**Arabidopsis thaliana RPL26B Large ribosomal subunit protein uL24y [Q9FJX2]**

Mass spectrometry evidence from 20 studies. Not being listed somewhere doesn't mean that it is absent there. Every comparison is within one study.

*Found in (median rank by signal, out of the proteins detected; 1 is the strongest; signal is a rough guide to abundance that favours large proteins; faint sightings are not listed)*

mature pollen  rank 350 of 3700 (1 study)
embryo  rank 620 of 1900 (1 study)
leaf  rank 2100 of 3800 (2 studies, 1800 to 2300)
seedling  rank 2400 of 5000 (6 studies, 870 to 3900)
whole plant  rank 2700 of 4900 (3 studies, 1100 to 3100)
shoot  rank 2900 of 5300 (2 studies, 2200 to 3600)
root  rank 3900 of 6600 (5 studies, 1800 to 4700)

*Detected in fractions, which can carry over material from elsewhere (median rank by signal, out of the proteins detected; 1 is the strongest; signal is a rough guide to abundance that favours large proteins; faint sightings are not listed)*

seed, monosomes  rank 1300 of 6300 (1 study)

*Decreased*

150 mM NaCl for 2 days vs untreated, in Col-0, in seedlings of Arabidopsis thaliana Col-0: quantified only in Col-0 control (n=3)
nitrogen starvation vs control with nitrogen, in atg7 knockout, in Arabidopsis thaliana plants: 1.5× (n=4)

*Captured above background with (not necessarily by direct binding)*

SPL-GFP anti-GFP pull-down vs input, in anti-GFP pull-downs from nuclear extracts of induced inflorescences of Arabidopsis thaliana pSPL:SPL-GFP pAP1:AP1-GR ap1 cal plants at 9 days after induction vs nuclear extracts of induced inflorescences of Arabidopsis thaliana pSPL:SPL-GFP pAP1:AP1-GR ap1 cal plants at 9 days after induction: 5.3× (n=4)
RPL18 pull-down vs Col-0 control, in immunoprecipitates from mitochondria-enriched fractions of Arabidopsis thaliana seedlings: quantified only in RPL18 IP (n=2)